Rattus norvegicus Ndufa3, NADH dehydrogenase [ubiquinone] 1 alpha subcomplex subunit 3 [A0A0G2KAA3]

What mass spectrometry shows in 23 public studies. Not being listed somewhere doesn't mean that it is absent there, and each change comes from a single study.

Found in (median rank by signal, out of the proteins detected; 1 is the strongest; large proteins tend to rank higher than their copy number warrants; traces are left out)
  cerebral cortex; no. 340 of 3900 (1 study)
  heart left ventricle; no. 400 of 2800 (3 studies, 190 to 1400)
  left ventricle; no. 640 of 5400 (1 study)
  skeletal muscle; no. 550 of 3400 (1 study)
  kidney; no. 830 of 6500 (2 studies, 630 to 1000)
  atrial cardiomyocytes; no. 870 of 4400 (1 study)
  plantaris muscle; no. 480 of 1100 (1 study)
  right ventricle; no. 1100 of 5300 (1 study)
  hippocampus; no. 1000 of 4400 (5 studies, 170 to 2000)
  nucleus accumbens; no. 1500 of 5900 (2 studies, 510 to 2500)
  spinal dorsal horn; no. 860 of 1700 (1 study)
  cortical neurons; no. 1400 of 4700 (1 study)
  primary hepatocytes; no. 1100 of 2200 (1 study)
  neocortex; no. 1500 of 3300 (1 study)
  submandibular gland; no. 1800 of 4700 (1 study)
  testis; no. 2000 of 5600 (1 study)
  left atrium; no. 2100 of 5600 (1 study)
  medial prefrontal cortex; no. 2000 of 4500 (1 study)
  right atrium; no. 2300 of 5700 (1 study)
  INS-1E cells; no. 3200 of 10000 (1 study)
  frontal cortex; no. 2400 of 4800 (1 study)
  lung; no. 3400 of 7600 (2 studies, 2300 to 4400)
  NR8383 cells; no. 3200 of 6000 (1 study)

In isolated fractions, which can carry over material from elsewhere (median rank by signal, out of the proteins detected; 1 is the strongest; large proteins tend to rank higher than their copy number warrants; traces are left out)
  INS-1E cells, nucleus; no. 1100 of 9300 (1 study)
  INS-1E cells, membranes; no. 2400 of 9300 (1 study)

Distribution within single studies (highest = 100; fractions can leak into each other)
  left ventricle 100, right ventricle 40, left atrium 19, right atrium 13
  kidney 100, skeletal muscle 91, testis 17, lung 13
  fractions of INS-1E cells: nucleus 100, membranes 24, whole 20

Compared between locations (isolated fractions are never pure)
  nucleus vs total lysate, in Rattus norvegicus INS-1E cells: 4.8-fold higher (n=3)
  left atrium vs left ventricle, in heart tissue of rats: 5.2-fold lower (n=3)
  lung vs kidney, in Rattus norvegicus: 8.2-fold lower (n=4)
  right atrium vs right ventricle, in heart tissue of rats: 3.2-fold lower (n=3)
  testis vs kidney, in Rattus norvegicus: 5.7-fold lower (n=4)